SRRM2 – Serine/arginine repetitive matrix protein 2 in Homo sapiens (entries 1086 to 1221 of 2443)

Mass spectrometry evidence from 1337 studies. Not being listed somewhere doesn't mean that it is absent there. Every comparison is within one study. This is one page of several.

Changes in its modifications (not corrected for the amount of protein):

S1152 phosphorylation (Q9UQ35): human BT-474 cells | 10% serum (10 min) vs untreated | 1.6× higher (n=4)
S1152 phosphorylation (Q9UQ35): human DLD-1 cells | 10% serum (10 min) vs untreated | 1.8× higher (n=4)
S1152 phosphorylation (Q9UQ35): human NCI-H358 lung cancer cells | MRTX1257 (24 h) vs DMSO | 1.4× higher (n=4)
S1152 phosphorylation (Q9UQ35): human MIA PaCa-2 cells | 10% serum (10 min) vs untreated | 2.8× higher (n=4)
S1152 phosphorylation (Q9UQ35): human ML-1 cells | 10% serum (10 min) vs untreated | 2.5× higher (n=4)
S1152 phosphorylation (Q9UQ35): human PANC-1 pancreatic carcinoma cells | vvDD-IL2 vaccinia virus infection vs mock | 2.1× higher (n=4)
S1152 phosphorylation (Q9UQ35): human RPE1 epithelial cells | DYRK1B-SFB overexpression (doxycycline, 36 h) vs DYRK1B control line | 2.1× higher (n=2)
S1179 phosphorylation (Q9UQ35): human primary CD8+ T cells | prostaglandin E2 vs untreated | 3.7× higher (n=5)
S1179 phosphorylation (Q9UQ35): human H1975 lung adenocarcinoma cells | osimertinib-resistant AZR4 vs sensitive parental, both treated with 50 nM osimertinib for 1 h | 1.7× lower (n=3)
S1179 phosphorylation (Q9UQ35): human Jurkat T cells | activation for 15 min vs unstimulated | 2.4× higher (n=3)
S1179 phosphorylation (Q9UQ35): human Jurkat T cells | activation for 6 h vs unstimulated | 2.5× higher (n=3)
S1179 phosphorylation (Q9UQ35): human Jurkat T cells | activation for 18 h vs unstimulated | 2.5× higher (n=3)
S1179 phosphorylation (Q9UQ35): human OVCAR5 ovarian cancer cells | cisplatin for 24 h vs untreated, V5-CT45 cells | 2.3× lower (n=4)
S1179 phosphorylation (Q9UQ35): differentiated human SGBS adipocytes at day 12 | 2 µM rosiglitazone vs solvent control | 16× higher (n=4)
S1179 phosphorylation (Q9UQ35): differentiated human SGBS adipocytes at day 12 vs human SGBS preadipocytes | differentiated adipocytes (solvent) vs preadipocytes | 44× lower (n=4)
S1179 phosphorylation (Q9UQ35): human SW-480 colorectal adenocarcinoma cells | LB-100 (4 µM, 12 h) vs untreated | 1.6× lower (n=4)
S1188 phosphorylation (Q9UQ35): human MIA PaCa-2 pancreatic cancer cells | MRTX1257 (24 h) vs DMSO | 1.3× lower (n=4)
S1188 phosphorylation (Q9UQ35): human retinal pigment epithelial cells | okadaic acid vs untreated | 1.7× higher (n=3)
S1188 phosphorylation (Q9UQ35): differentiated human SGBS adipocytes at day 12 | 2 µM rosiglitazone vs solvent control | 10× higher (n=4)
S1188 phosphorylation (Q9UQ35): human skin-derived mast cells cultured from skin | SCF (30 min) vs untreated | 1.8× higher (n=3)
S1188 phosphorylation (Q9UQ35): human skin-derived mast cells cultured from foreskin tissue | SCF (30 min) vs untreated | 1.8× higher (n=3)
S1218 phosphorylation (Q9UQ35): human PANC-1 pancreatic carcinoma cells | vvDD-IL2 vaccinia virus infection vs mock | 1.4× higher (n=4)
S1219 phosphorylation (Q9UQ35): human PANC-1 pancreatic carcinoma cells | vvDD-IL2 vaccinia virus infection vs mock | 1.4× higher (n=4)
S1227 phosphorylation (Q9UQ35): human PANC-1 pancreatic carcinoma cells | vvDD-IL2 vaccinia virus infection vs mock | 1.9× higher (n=4)
S1232 phosphorylation (Q9UQ35): human 59M ovarian cancer cells | CT45 siRNA vs control siRNA, carboplatin | 2.3× higher (n=4)
S1233 phosphorylation (Q9UQ35): human HaCaT cells | 10% serum (10 min) vs untreated | 46× lower (n=4)
S1233 phosphorylation (Q9UQ35): human MDA-MB-231 breast cancer cells | PPP1R9B knockout vs parental cells | 13× higher (n=3)
S1233 phosphorylation (Q9UQ35): human MIA PaCa-2 pancreatic cancer cells | MRTX1257 (24 h) vs DMSO | 2× higher (n=4)
S1233 phosphorylation (Q9UQ35): human OVCAR5 ovarian cancer cells | cisplatin for 24 h vs untreated, V5 control cells | 2.2× higher (n=4)
S1233 phosphorylation (Q9UQ35): human OVCAR5 ovarian cancer cells | cisplatin for 24 h vs untreated, V5-CT45 cells | 2× higher (n=4)
S1233 phosphorylation (Q9UQ35): human U251 glioblastoma cells | 10 µM ALGERNON (72 h) vs untreated | 2.5× higher (n=4)
S1254 phosphorylation (Q9UQ35): human PANC-1 pancreatic carcinoma cells | vvDD-IL2 vaccinia virus infection vs mock | 4× higher (n=4)
S1257 phosphorylation (Q9UQ35): human HCT116 cells | Salmonella infection (30 min) vs uninfected | 1.6× higher (n=3)
S1257 phosphorylation (Q9UQ35): human HCT116 cells | Salmonella infection (2 h) vs uninfected | 1.7× higher (n=3)
S1257 phosphorylation (Q9UQ35): human MIA PaCa-2 pancreatic cancer cells | MRTX1257 (24 h) vs DMSO | 1.3× higher (n=4)
S1257 phosphorylation (Q9UQ35): human PANC-1 pancreatic carcinoma cells | vvDD-IL2 vaccinia virus infection vs mock | 2.9× higher (n=4)
S1257 phosphorylation (Q9UQ35): human pancreatic islets from an organ donor | GLP-1 (100 nM) vs buffer with 10 mM glucose | 6.7× lower (n=4)
S1258 phosphorylation (Q9UQ35): human PANC-1 pancreatic carcinoma cells | vvDD-IL2 vaccinia virus infection vs mock | 2.3× higher (n=4)
S1270 phosphorylation (Q9UQ35): human SW-480 colorectal adenocarcinoma cells | LB-100 (4 µM, 12 h) vs untreated | 1.5× lower (n=4)
S1271 phosphorylation (Q9UQ35): human DLD-1 cells | 10% serum (10 min) vs untreated | 1.6× higher (n=4)
S1311 phosphorylation (Q9UQ35): human ML-1 cells | 10% serum (10 min) vs untreated | 31× higher (n=4)
S1318 phosphorylation (Q9UQ35): human 59M ovarian cancer cells | CT45 siRNA vs control siRNA, untreated | 2.3× higher (n=4)
S1318 phosphorylation (Q9UQ35): differentiated human SGBS adipocytes at day 12 | 2 µM rosiglitazone vs solvent control | 3.1× higher (n=4)
S1318 phosphorylation (Q9UQ35): differentiated human SGBS adipocytes at day 12 vs human SGBS preadipocytes | differentiated adipocytes (solvent) vs preadipocytes | 4.7× lower (n=4)
S1320 phosphorylation (Q9UQ35): human 5637 bladder cancer cells | hypoxia and glucose deprivation vs normoxia and glucose-replete | 1.6× higher (n=3)
S1320 phosphorylation (Q9UQ35): human foreskin fibroblast HFF-1 cells | monkeypox virus infection (24 h) vs mock | 2.3× lower (n=5)
S1320 phosphorylation (Q9UQ35): human HMEC-1 microvascular endothelial cells | calcium ionophore-derived EVs (30 min) vs PBS | 6.6× lower (n=3)
S1320 phosphorylation (Q9UQ35): primary human monocyte-derived macrophages differentiated in vitro from blood CD14+ monocytes | M2a (M-CSF, then IL-4 and IL-13) vs M1 (GM-CSF, then LPS and IFN-γ) | 19× lower (n=4)
S1320 phosphorylation (Q9UQ35): differentiated human SGBS adipocytes at day 12 | 2 µM rosiglitazone vs solvent control | 2.5× higher (n=4)
S1320 phosphorylation (Q9UQ35): differentiated human SGBS adipocytes at day 12 vs human SGBS preadipocytes | differentiated adipocytes (solvent) vs preadipocytes | 3.2× lower (n=4)
S1326 phosphorylation (Q9UQ35): differentiated human SGBS adipocytes at day 12 | 2 µM rosiglitazone vs solvent control | 2.4× higher (n=4)
S1326 phosphorylation (Q9UQ35): differentiated human SGBS adipocytes at day 12 vs human SGBS preadipocytes | differentiated adipocytes (solvent) vs preadipocytes | 3.2× lower (n=4)
S1329 phosphorylation (Q9UQ35): human foreskin fibroblast HFF-1 cells | monkeypox virus infection (24 h) vs mock | 3.3× lower (n=5)
S1329 phosphorylation (Q9UQ35): human HMEC-1 microvascular endothelial cells | calcium ionophore-derived EVs (30 min) vs PBS | 12× lower (n=3)
S1329 phosphorylation (Q9UQ35): human OVCAR5 ovarian cancer cells | cisplatin for 24 h vs untreated, V5-CT45 cells | 2.4× higher (n=4)
S1329 phosphorylation (Q9UQ35): differentiated human SGBS adipocytes at day 12 | 2 µM rosiglitazone vs solvent control | 6.6× higher (n=4)
S1329 phosphorylation (Q9UQ35): differentiated human SGBS adipocytes at day 12 vs human SGBS preadipocytes | differentiated adipocytes (solvent) vs preadipocytes | 3.9× lower (n=4)
S1348 phosphorylation (Q9UQ35): human HaCaT cells | 10% serum (10 min) vs untreated | 17× higher (n=4)
S1368 phosphorylation (Q9UQ35): human MIA PaCa-2 pancreatic cancer cells | MRTX1257 (24 h) vs DMSO | 1.6× higher (n=4)
S1378 phosphorylation (Q9UQ35): human OVCAR5 ovarian cancer cells | cisplatin for 24 h vs untreated, V5 control cells | 2.3× higher (n=4)
S1379 phosphorylation (Q9UQ35): human OVCAR5 ovarian cancer cells | cisplatin for 24 h vs untreated, V5-CT45 cells | 2.4× higher (n=4)
S1382 phosphorylation (Q9UQ35): human MIA PaCa-2 pancreatic cancer cells | MRTX1257 (24 h) vs DMSO | 1.3× higher (n=4)
S1382 phosphorylation (Q9UQ35): human OVCAR5 ovarian cancer cells | cisplatin for 24 h vs untreated, V5 control cells | 1.9× higher (n=4)
S1382 phosphorylation (Q9UQ35): human OVCAR5 ovarian cancer cells | cisplatin for 24 h vs untreated, V5-CT45 cells | 1.9× higher (n=4)
S1382 phosphorylation (Q9UQ35): human SW-480 colorectal adenocarcinoma cells | LB-100 (4 µM, 12 h) vs untreated | 1.8× lower (n=4)
S1383 phosphorylation (Q9UQ35): human retinal pigment epithelial cells | USP7 inhibitor (2 h) vs untreated | 1.5× lower (n=3)
S1383 phosphorylation (Q9UQ35): human retinal pigment epithelial cells | okadaic acid vs untreated | 1.5× lower (n=3)
S1387 phosphorylation (Q9UQ35): human foreskin fibroblast HFF-1 cells | monkeypox virus infection (24 h) vs mock | 2.3× lower (n=5)
S1387 phosphorylation (Q9UQ35): mononuclear cells from acute myeloid leukemia patient blood, snap-frozen | overnight delay vs direct processing, both snap-frozen | 3.3× lower (n=2)
S1387 phosphorylation (Q9UQ35): human retinal pigment epithelial cells | okadaic acid vs untreated | 1.3× lower (n=3)
S1387 phosphorylation (Q9UQ35): human RPE-1 retinal pigment epithelial cells | DYRK1A(WT)-SFB overexpression vs parental | 1.3× higher (n=4)
S1387 phosphorylation (Q9UQ35): human RPE-1 retinal pigment epithelial cells | kinase-dead DYRK1A(K188R)-SFB vs wild-type DYRK1A-SFB overexpression | 1.3× lower (n=4)
S1387 phosphorylation (Q9UQ35): differentiated human SGBS adipocytes at day 12 | 2 µM rosiglitazone vs solvent control | 2.4× lower (n=4)
S1387 phosphorylation (Q9UQ35): human SW-480 colorectal adenocarcinoma cells | LB-100 (4 µM, 12 h) vs untreated | 1.5× lower (n=4)
S1401 phosphorylation (Q9UQ35): human OVCAR5 ovarian cancer cells | cisplatin for 24 h vs untreated, V5-CT45 cells | 1.6× higher (n=4)
S1403 phosphorylation (Q9UQ35): human OVCAR5 ovarian cancer cells | cisplatin for 24 h vs untreated, V5 control cells | 2.8× higher (n=4)
S1404 phosphorylation (Q9UQ35): human Jurkat T cells | activation for 15 min vs unstimulated | 2.4× higher (n=3)
S1404 phosphorylation (Q9UQ35): human Jurkat T cells | activation for 6 h vs unstimulated | 2.8× higher (n=3)
S1404 phosphorylation (Q9UQ35): human Jurkat T cells | activation for 18 h vs unstimulated | 4.3× higher (n=3)
S1404 phosphorylation (Q9UQ35): mononuclear cells from acute myeloid leukemia patient blood, snap-frozen | overnight delay vs direct processing, both snap-frozen | 2.2× lower (n=2)
S1404 phosphorylation (Q9UQ35): human RPE-1 retinal pigment epithelial cells | DYRK1A(WT)-SFB overexpression vs parental | 1.4× higher (n=4)
S1415 phosphorylation (Q9UQ35): human SW-480 colorectal adenocarcinoma cells | LB-100 (4 µM, 12 h) vs untreated | 1.5× lower (n=4)
S1419 phosphorylation (Q9UQ35): human OVCAR-8 ovarian cancer cells | brigatinib (2.5 µM, 24 h) vs untreated | 2.1× higher (n=3)
S1419 phosphorylation (Q9UQ35): human PANC-1 pancreatic carcinoma cells | vvDD-IL2 vaccinia virus infection vs mock | 1.3× higher (n=4)
S1421 phosphorylation (Q9UQ35): human BL-2 Burkitt lymphoma cells | 30 min anti-IgM stimulation vs unstimulated, both with DMSO solvent | 1.3× higher (n=2)
S1421 phosphorylation (Q9UQ35): human OVCAR5 ovarian cancer cells | cisplatin for 24 h vs untreated, V5-CT45 cells | 5.8× higher (n=4)
S1421 phosphorylation (Q9UQ35): human SW837 colorectal cancer cells | MRTX1257 (72 h) vs DMSO | 1.5× higher (n=4)
S1423 phosphorylation (Q9UQ35): human RPE1 epithelial cells | DYRK1B-SFB overexpression (doxycycline, 36 h) vs DYRK1B control line | 1.4× lower (n=2)
S1423 phosphorylation (Q9UQ35): human SW837 colorectal cancer cells | MRTX1257 (24 h) vs DMSO | 1.3× lower (n=4)
S1423 phosphorylation (Q9UQ35): human SW837 colorectal cancer cells | MRTX1257 (72 h) vs DMSO | 1.5× higher (n=4)
S1424 phosphorylation (Q9UQ35): human BL-2 Burkitt lymphoma cells | 30 min anti-IgM stimulation vs unstimulated, both with DMSO solvent | 1.5× lower (n=2)
S1424 phosphorylation (Q9UQ35): human NCI-H358 lung cancer cells | MRTX1257 (24 h) vs DMSO | 1.8× higher (n=4)
S1424 phosphorylation (Q9UQ35): human NCI-H358 lung cancer cells | MRTX1257 (72 h) vs DMSO | 1.5× higher (n=4)
S1424 phosphorylation (Q9UQ35): human OVCAR5 ovarian cancer cells | cisplatin for 24 h vs untreated, V5-CT45 cells | 2.7× higher (n=4)
S1424 phosphorylation (Q9UQ35): human OVCAR-8 ovarian cancer cells | brigatinib (2.5 µM, 24 h) vs untreated | 2.1× higher (n=3)
S1424 phosphorylation (Q9UQ35): human retinal pigment epithelial cells | USP7 inhibitor (2 h) vs untreated | 1.9× lower (n=3)
S1424 phosphorylation (Q9UQ35): human retinal pigment epithelial cells | USP7 inhibitor (4 h) vs untreated | 2.4× lower (n=2)
S1424 phosphorylation (Q9UQ35): human retinal pigment epithelial cells | okadaic acid vs untreated | 3.5× lower (n=3)
S1424 phosphorylation (Q9UQ35): human RPE1 epithelial cells | DYRK1B-SFB overexpression (doxycycline, 36 h) vs DYRK1B control line | 1.5× lower (n=2)
S1424 phosphorylation (Q9UQ35): human pluripotent stem cells differentiating into cerebral organoids | 4 days vs 0 min of differentiation | 1.5× lower (n=4)
S1424 phosphorylation (Q9UQ35): human pluripotent stem cells differentiating into cerebral organoids | 8 days vs 0 min of differentiation | 1.7× lower (n=4)
S1436 phosphorylation (Q9UQ35): human MIA PaCa-2 cells | 10% serum (10 min) vs untreated | 1.8× lower (n=4)
S1439 phosphorylation (Q9UQ35): human 59M ovarian cancer cells | CT45 siRNA vs control siRNA, carboplatin | 1.9× higher (n=4)
S1439 phosphorylation (Q9UQ35): human retinal pigment epithelial cells | USP7 inhibitor (4 h) vs untreated | 1.5× lower (n=2)
S1439 phosphorylation (Q9UQ35): human retinal pigment epithelial cells | okadaic acid vs untreated | 1.3× lower (n=3)
S1441 phosphorylation (Q9UQ35): human BL-2 Burkitt lymphoma cells | 30 min anti-IgM stimulation vs unstimulated, both with DMSO solvent | 1.5× higher (n=2)
S1441 phosphorylation (Q9UQ35): human iPSC-derived alveolar epithelial type 2 cells carrying doxycycline-inducible KRAS G12D | doxycycline-induced KRAS G12D vs vehicle | 1.4× lower (n=4)
S1441 phosphorylation (Q9UQ35): human RPE1 epithelial cells | DYRK1B-SFB overexpression (doxycycline, 36 h) vs DYRK1B control line | 1.4× lower (n=2)
S1441 phosphorylation (Q9UQ35): human skin-derived mast cells cultured from skin | SCF (8 min) vs untreated | 3.6× higher (n=3)
S1441 phosphorylation (Q9UQ35): human skin-derived mast cells cultured from skin | SCF (30 min) vs untreated | 2.8× higher (n=3)
S1441 phosphorylation (Q9UQ35): human skin-derived mast cells cultured from foreskin tissue | SCF (8 min) vs untreated | 3.6× higher (n=3)
S1441 phosphorylation (Q9UQ35): human skin-derived mast cells cultured from foreskin tissue | SCF (30 min) vs untreated | 2.8× higher (n=3)
S1443 phosphorylation (Q9UQ35): human BL-2 Burkitt lymphoma cells | 30 min anti-IgM stimulation vs unstimulated, both with DMSO solvent | 1.5× higher (n=2)
S1443 phosphorylation (Q9UQ35): human HCT116 cells | Salmonella infection (30 min) vs uninfected | 1.9× lower (n=3)
S1443 phosphorylation (Q9UQ35): human OVCAR5 ovarian cancer cells | cisplatin for 24 h vs untreated, V5 control cells | 2.2× higher (n=4)
S1443 phosphorylation (Q9UQ35): human OVCAR5 ovarian cancer cells | cisplatin for 24 h vs untreated, V5-CT45 cells | 3.7× higher (n=4)
S1444 phosphorylation (Q9UQ35): human BT-474 cells | 10% serum (10 min) vs untreated | 29× higher (n=4)
S1444 phosphorylation (Q9UQ35): human NCI-H358 lung cancer cells | MRTX1257 (24 h) vs DMSO | 1.6× higher (n=4)
S1444 phosphorylation (Q9UQ35): human HaCaT cells | 10% serum (10 min) vs untreated | 8.5× lower (n=4)
S1444 phosphorylation (Q9UQ35): human OVCAR5 ovarian cancer cells | cisplatin for 24 h vs untreated, V5 control cells | 1.9× higher (n=4)
S1444 phosphorylation (Q9UQ35): human OVCAR5 ovarian cancer cells | cisplatin for 24 h vs untreated, V5-CT45 cells | 3.3× higher (n=4)
S1444 phosphorylation (Q9UQ35): human OVCAR-8 ovarian cancer cells | brigatinib (2.5 µM, 24 h) vs untreated | 1.5× higher (n=3)
S1444 phosphorylation (Q9UQ35): human retinal pigment epithelial cells | okadaic acid vs untreated | 1.7× lower (n=3)
S1444 phosphorylation (Q9UQ35): human RPE-1 retinal pigment epithelial cells | kinase-dead DYRK1A(K188R)-SFB vs wild-type DYRK1A-SFB overexpression | 2.6× lower (n=4)
S1444 phosphorylation (Q9UQ35): human skin-derived mast cells cultured from skin | SCF (30 min) vs untreated | 3.1× lower (n=3)
S1444 phosphorylation (Q9UQ35): human skin-derived mast cells cultured from foreskin tissue | SCF (30 min) vs untreated | 3.1× lower (n=3)
S1444 phosphorylation (Q9UQ35): CMAS knockout THP-1 macrophages stimulated with LPS | lipid-tethered Siglec-9 glycopolypeptide vs vehicle, both with LPS for 5 min | 1.9× lower (n=3)
S1451 phosphorylation (Q9UQ35): human PANC-1 pancreatic carcinoma cells | vvDD-IL2 vaccinia virus infection vs mock | 1.5× higher (n=4)
S1451 phosphorylation (Q9UQ35): differentiated human SGBS adipocytes at day 12 vs human SGBS preadipocytes | differentiated adipocytes (solvent) vs preadipocytes | 1.8× lower (n=4)
S1455 phosphorylation (Q9UQ35): differentiated human SGBS adipocytes at day 12 vs human SGBS preadipocytes | differentiated adipocytes (solvent) vs preadipocytes | 1.8× lower (n=4)
S1458 phosphorylation (Q9UQ35): human OVCAR5 ovarian cancer cells | cisplatin for 24 h vs untreated, V5 control cells | 3× higher (n=4)
S1458 phosphorylation (Q9UQ35): human OVCAR5 ovarian cancer cells | cisplatin for 24 h vs untreated, V5-CT45 cells | 4.8× higher (n=4)
S1458 phosphorylation (Q9UQ35): human SW-480 colorectal adenocarcinoma cells | LB-100 (4 µM, 12 h) vs untreated | 1.5× lower (n=4)
S1460 phosphorylation (Q9UQ35): human OVCAR5 ovarian cancer cells | cisplatin for 24 h vs untreated, V5-CT45 cells | 2.4× lower (n=4)
S1460 phosphorylation (Q9UQ35): differentiated human SGBS adipocytes at day 12 vs human SGBS preadipocytes | differentiated adipocytes (solvent) vs preadipocytes | 1.9× lower (n=4)
S1462 phosphorylation (Q9UQ35): human retinal pigment epithelial cells | USP7 inhibitor (2 h) vs untreated | 1.4× lower (n=3)